**Staphylococcus aureus Newman on titanium dioxide nanopillars versus smooth titanium**

Staphylococcus aureus strain Newman was grown statically for 24 h either on titanium discs carrying thermally grown titanium dioxide nanopillars (NW-850-5, a dragonfly-wing mimetic surface) or on smooth polished titanium. Cells were rinsed off and their soluble proteomes compared. The nanopillars deform and penetrate the bacterial envelope without lysing cells, impair growth and raise hydrogen peroxide production.

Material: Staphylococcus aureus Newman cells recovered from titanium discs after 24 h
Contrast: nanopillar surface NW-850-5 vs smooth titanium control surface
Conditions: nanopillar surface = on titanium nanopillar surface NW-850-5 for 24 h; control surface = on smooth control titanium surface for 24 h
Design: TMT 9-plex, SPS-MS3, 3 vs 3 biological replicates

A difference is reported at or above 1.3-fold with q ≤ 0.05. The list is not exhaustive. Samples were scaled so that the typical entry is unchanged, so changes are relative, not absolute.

Of 959 proteins compared, 84 were higher and 83 lower in “nanopillar surface” than in “control surface”.

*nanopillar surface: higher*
gene	protein_id	name	factor
NWMN_2493	A0A0H3KAQ3	Hydrolase CocE/NonD family protein	8.5-fold
NWMN_2420	A0A0H3KF41	Bleomycin resistance protein	5.4-fold
hutH	A6QD47	Histidine ammonia-lyase	4.6-fold
rpmE2	A6QIW4	Large ribosomal subunit protein bL31B	3.4-fold
hipO	A0A0H3K820	Hippurate hydrolase	2.9-fold
rpsF	A6QE47	Small ribosomal subunit protein bS6	2.9-fold
rpsO	A6QGH2	Small ribosomal subunit protein uS15	2.8-fold
NWMN_1416	A0A0H3K8N6	Glyoxalase family protein	2.6-fold
NWMN_2213	A0A0H3KA23	DeoR family regulatory protein	2.6-fold
sirA	A0A0H3K629	Siderophore compound ABC transporter binding protein	2.5-fold
NWMN_2196	A0A0H3KIA8	YokE-like PH domain-containing protein	2.5-fold
esxA	P0C046	Type VII secretion system extracellular protein A	2.5-fold
rpoE	A6QIX2	Probable DNA-directed RNA polymerase subunit delta	2.4-fold
NWMN_2585	A0A0H3KFF1	Uncharacterized protein	2.3-fold
rpsG	A6QEJ8	Small ribosomal subunit protein uS7	2.2-fold
NWMN_1341	A0A0H3KCR3	Uncharacterized protein	2.2-fold
truA	A6QJ61	tRNA pseudouridine synthase A	2.1-fold
NWMN_0530	A0A0H3KEM8	Uncharacterized protein	2.1-fold
prsA	A6QI23	Foldase protein PrsA	2.1-fold
NWMN_2250	A0A0H3KER0	Uncharacterized protein	2.1-fold
hepT	A0A0H3K8L1	Heptaprenyl diphosphate synthase component II	2.1-fold
isdI	A6QDF1	Heme oxygenase (staphylobilin-producing) 2	2.1-fold
NWMN_1818	A0A0H3KDS2	Uncharacterized protein	2.1-fold
NWMN_2185	A0A0H3KA04	Iron compound ABC transporter, iron compound-binding protein	2-fold
msrR	A0A0H3KCL7	Peptide methionine sulfoxide reductase regulator	2-fold
NWMN_1328	A0A0H3KCQ5	Two-component response regulator	2-fold
NWMN_0011	A0A0H3KD65	Uncharacterized protein	2-fold
rplE	A6QJ80	Large ribosomal subunit protein uL5	2-fold
ilvD	A6QIQ0	Dihydroxy-acid dehydratase	2-fold
argR	A6QH66	Arginine repressor	1.9-fold
NWMN_2518	A0A0H3KFA9	Sulfite reductase	1.9-fold
NWMN_1321	A0A0H3K8L3	von Willebrand factor, type A	1.9-fold
NWMN_1333	A0A0H3K8L8	Phosphotransferase system glucose-specific IIA component	1.9-fold
rpsB	A6QGF6	Small ribosomal subunit protein uS2	1.9-fold
NWMN_2313	A0A0H3KAB2	Amino acid ABC transporter, amino acid-binding protein	1.8-fold
prfB	A0A0H3KF54	Peptide chain release factor 2	1.8-fold
NWMN_0705	A0A0H3KF36	Ferrichrome ABC transporter lipoprotein	1.8-fold
rplX	A6QJ81	Large ribosomal subunit protein uL24	1.8-fold
NWMN_1942	A0A0H3K9M6	Hydrolase	1.8-fold
azoR	A0A0H3K5R6	FMN-dependent NADH-azoreductase	1.8-fold
NWMN_0534	A0A0H3KB62	Uncharacterized protein	1.8-fold
NWMN_1768	A0A0H3KDM7	Uncharacterized protein	1.7-fold
guaB	A0A0H3K695	Inosine-5'-monophosphate dehydrogenase	1.7-fold
luxS	A6QIX8	S-ribosylhomocysteine lyase	1.7-fold
rplU	A6QHI9	Large ribosomal subunit protein bL21	1.7-fold
rpsT	A6QHC8	Small ribosomal subunit protein bS20	1.7-fold
NWMN_2078	A0A0H3K9U6	Ferrichrome ABC transporter lipoprotein	1.7-fold
NWMN_0647	A0A0H3K6N5	Uncharacterized protein	1.6-fold
NWMN_0782	A0A0H3K6X5	Lipoprotein	1.6-fold
rplF	A6QJ77	Large ribosomal subunit protein uL6	1.6-fold
NWMN_2388	A0A0H3KAD4	Phosphoglucomutase/phosphomannomutase family protein	1.6-fold
chdC	A6QEP0	Coproheme decarboxylase	1.6-fold
thrC	A0A0H3KG89	Threonine synthase	1.6-fold
sdrE	O86489	Serine-aspartate repeat-containing protein E	1.6-fold
NWMN_0470	A0A0H3K746	Polyribonucleotide nucleotidyltransferase	1.6-fold
rpsP	A6QGD8	Small ribosomal subunit protein bS16	1.6-fold
NWMN_2479	A0A0H3KJ04	Amidohydrolase family protein	1.6-fold
NWMN_0771	A0A0H3K7N1	OsmC-like protein	1.6-fold
NWMN_1382	A0A0H3K873	DNA-binding protein HU	1.6-fold
trpS	A0A0H3KFE9	Tryptophan--tRNA ligase	1.6-fold
parE	A0A0H3K8I6	DNA topoisomerase 4 subunit B	1.6-fold
ipdC	A0A0H3KDI8	Indole-3-pyruvate decarboxylase	1.5-fold
valS	A6QHJ8	Valine--tRNA ligase	1.5-fold
rplA	A6QEJ0	Large ribosomal subunit protein uL1	1.5-fold
NWMN_2053	A0A0H3KI24	SAP domain protein	1.5-fold
NWMN_0655	A0A0H3K7F4	MarR family regulatory protein	1.5-fold
xpt	A6QE68	Xanthine phosphoribosyltransferase	1.5-fold
ddl	A6QIS7	D-alanine--D-alanine ligase	1.5-fold
NWMN_0364	A0A0H3K685	Uncharacterized protein	1.5-fold
NWMN_1197	A0A0H3K7U2	Uncharacterized protein	1.5-fold
pyrG	A6QIX1	CTP synthase	1.5-fold
isdA	A6QG31	Iron-regulated surface determinant protein A	1.5-fold
NWMN_1302	A0A0H3K8K6	Conserved virulence factor B	1.5-fold
NWMN_2371	A0A0H3KIR5	Alkyl hydroperoxide reductase AhpD	1.5-fold
spoVG	A6QEF1	Putative septation protein SpoVG	1.5-fold
rpmD	A6QJ74	Large ribosomal subunit protein uL30	1.4-fold
NWMN_1612	A0A0H3K914	Uncharacterized protein	1.4-fold
NWMN_0533	A0A0H3K770	3-hexulose-6-phosphate synthase	1.4-fold
recA	A6QGI4	Protein RecA	1.4-fold
NWMN_2270	A0A0H3KA57	Uncharacterized protein	1.4-fold
hemB	A0A0H3K8N7	Delta-aminolevulinic acid dehydratase	1.4-fold
gcvPA	A0A0H3KCX3	Probable glycine dehydrogenase (decarboxylating) subunit 1	1.4-fold
rplC	A6QJ92	Large ribosomal subunit protein uL3	1.4-fold
lysS	A0A0H3KEK1	Lysine--tRNA ligase	1.4-fold

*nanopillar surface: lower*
gene	accession	protein_name	factor
arcB	A0A0H3KAU0	Ornithine carbamoyltransferase	4.3-fold
isaB	A0A0H3KAT9	Immunodominant antigen B	3.5-fold
crtN	O07855	4,4'-diapophytoene desaturase (4,4'-diaponeurosporene-forming)	3.3-fold
cysE	A0A0H3K767	Serine acetyltransferase	3.2-fold
oppD	A0A0H3K7U1	Oligopeptide transport ATP-binding protein	3.1-fold
pyrB	A6QGA1	Aspartate carbamoyltransferase catalytic subunit	3.1-fold
NWMN_2357	A0A0H3KAF3	Ferredoxin-dependent glutamate synthase	3-fold
NWMN_1831	A0A0H3K988	Ferritin	2.8-fold
NWMN_2210	A0A0H3KA29	Formate dehydrogenase homolog	2.7-fold
pflB	A0A0H3K6G9	Formate acetyltransferase	2.7-fold
NWMN_0251	A0A0H3KAF4	ABC transporter ATP-binding protein	2.7-fold
ilvA	A0A0H3K8M5	L-threonine dehydratase catabolic TdcB	2.6-fold
NWMN_1872	A6QIG2	65 kDa membrane protein	2.6-fold
NWMN_2484	A0A0H3KJ09	Uncharacterized protein	2.6-fold
NWMN_1453	A0A0H3K8R7	5-formyltetrahydrofolate cyclo-ligase	2.5-fold
NWMN_2043	A0A0H3KI14	Ferritin/DPS domain-containing protein	2.5-fold
ldh1	A6QDL6	L-lactate dehydrogenase 1	2.5-fold
NWMN_0807	A0A0H3K7R0	Uncharacterized protein	2.5-fold
NWMN_2283	A0A0H3KA78	Uncharacterized protein	2.4-fold
NWMN_0323	A0A0H3KAQ1	Uncharacterized protein	2.3-fold
NWMN_0175	A0A0H3K6G1	Flavohemoprotein	2.3-fold
NWMN_0191	A0A0H3K6H8	Uncharacterized protein	2.2-fold
oppF	A0A0H3KBU5	Oligopeptide ABC transporter, ATP-binding protein	2.1-fold
queE	A0A0H3K7I8	7-carboxy-7-deazaguanine synthase	2.1-fold
adh1	A0A0H3KB93	Alcohol dehydrogenase	2.1-fold
gapB	A0A0H3K8Z7	Glyceraldehyde-3-phosphate dehydrogenase	2.1-fold
NWMN_0613	A0A0H3KEV4	ABC transporter ATP-binding protein	2.1-fold
menD	A6QFQ3	2-succinyl-5-enolpyruvyl-6-hydroxy-3-cyclohexene-1-carboxylate synthase	2.1-fold
pyrD	A0A0H3KAP8	Dihydroorotate dehydrogenase (quinone)	2-fold
murG	A6QGX0	UDP-N-acetylglucosamine--N-acetylmuramyl-(pentapeptide) pyrophosphoryl-undecaprenol N-acetylglucosamine transferase	2-fold
NWMN_2251	A0A0H3KA53	Esterase-like protein	2-fold
NWMN_0912	A0A0H3KFK7	isochorismate synthase	2-fold
ldh2	A6QK89	L-lactate dehydrogenase 2	2-fold
NWMN_2209	A0A0H3KEM7	Uncharacterized protein	2-fold
NWMN_1632	A0A0H3K8T4	General stress protein-like protein	2-fold
qoxA	A0A0H3K811	Quinol oxidase subunit 2	2-fold
ahpC	A0A0H3K6Y2	Alkyl hydroperoxide reductase subunit C	1.9-fold
NWMN_2406	A0A0H3KIU5	DUF2188 domain-containing protein	1.9-fold
NWMN_0737	A0A0H3K7M5	Uncharacterized protein	1.9-fold
rpsK	A6QJ67	Small ribosomal subunit protein uS11	1.9-fold
sdhB	A0A0H3KFW0	Succinate dehydrogenase iron-sulfur protein	1.9-fold
NWMN_0387	A0A0H3K6Z2	Uncharacterized protein	1.9-fold
trmD	A6QGE0	tRNA (guanine-N(1)-)-methyltransferase	1.8-fold
ahpF	A0A0H3KAU1	Alkyl hydroperoxide reductase subunit F	1.8-fold
NWMN_2422	A0A0H3KIW0	D-isomer specific 2-hydroxyacid dehydrogenase family protein	1.8-fold
capG	A0A0H3K5M7	Capsular polysaccharide synthesis enzyme CapG	1.8-fold
lacD	A6QJ36	Tagatose 1,6-diphosphate aldolase	1.8-fold
NWMN_1735	A0A0H3K8Z9	YhaN AAA domain-containing protein	1.8-fold
purL	A6QFS7	Phosphoribosylformylglycinamidine synthase subunit PurL	1.8-fold
NWMN_0575	A0A0H3K6J3	Uncharacterized protein	1.8-fold
dltD	A0A0H3K6Z5	Protein DltD	1.8-fold
glmS	A0A0H3KE75	Glutamine--fructose-6-phosphate aminotransferase [isomerizing]	1.7-fold
floA	A6QHB6	Flotillin-like protein FloA	1.7-fold
hemY	A0A0H3K8Y5	Protoporphyrinogen oxidase	1.7-fold
sdhA	A0A0H3K851	Succinate dehydrogenase flavoprotein subunit	1.7-fold
NWMN_0354	A0A0H3KAT0	Uncharacterized protein	1.7-fold
pyrR	A6QG99	Bifunctional protein PyrR	1.7-fold
NWMN_0557	A0A0H3KB76	Pyridine nucleotide-disulfide oxidoreductase	1.7-fold
NWMN_1657	A0A0H3K925	Uncharacterized protein	1.7-fold
truB	A6QGH0	tRNA pseudouridine synthase B	1.6-fold
capI	A0A0H3KA17	Capsular polysaccharide biosynthesis protein CapI	1.6-fold
argS	A6QER9	Arginine--tRNA ligase	1.6-fold
pyrC	A0A0H3K7P6	Dihydroorotase	1.6-fold
pykA	A0A0H3K8Q4	Pyruvate kinase	1.6-fold
fmhB	A0A0H3KEE5	Peptidoglycan pentaglycine interpeptide biosynthesis protein	1.6-fold
NWMN_1408	A0A0H3K8Q3	Aldo/keto reductase family protein	1.6-fold
NWMN_1858	A0A0H3KDU5	Aldehyde dehydrogenase	1.6-fold
hslO	A6QEG4	33 kDa chaperonin	1.6-fold
NWMN_0141	A0A0H3KA49	Uncharacterized protein	1.6-fold
glcT	A6QGR0	Protein GlcT	1.6-fold
NWMN_1689	A0A0H3KDG6	DUF4352 domain-containing protein	1.6-fold
mnmA	A6QHG3	tRNA-specific 2-thiouridylase MnmA	1.6-fold
capD	A0A0H3K774	Polysaccharide biosynthesis protein CapD	1.5-fold
malA	A0A0H3K8Q6	Alpha-amylase	1.5-fold
dnaA	A6QD41	Chromosomal replication initiator protein DnaA	1.5-fold
hpt	A0A0H3K756	Hypoxanthine phosphoribosyltransferase	1.5-fold
thyA	A6QGX8	Thymidylate synthase	1.5-fold
NWMN_0677	A0A0H3K7H0	Uncharacterized protein	1.5-fold
aroA	A6QH15	3-phosphoshikimate 1-carboxyvinyltransferase	1.5-fold
rnj	A0A0H3KC36	Ribonuclease J	1.4-fold
NWMN_0811	A0A0H3KFB6	Type II NADH:quinone oxidoreductase	1.4-fold
NWMN_1213	A0A0H3K8G0	Glutathione peroxidase	1.4-fold
uvrB	A0A0H3KBJ6	UvrABC system protein B	1.4-fold

Iron-acquisition proteins (the siderophore-binding protein SirA, the iron-compound binding protein NWMN_2185 and the haem oxygenase IsdI) are higher on nanopillars, while ferritin and a Dps-like ferritin protein are lower. Fermentation enzymes, including pyruvate formate-lyase, lactate dehydrogenase 1, alcohol dehydrogenase and a formate dehydrogenase homolog, are lower, and several ribosomal proteins are higher.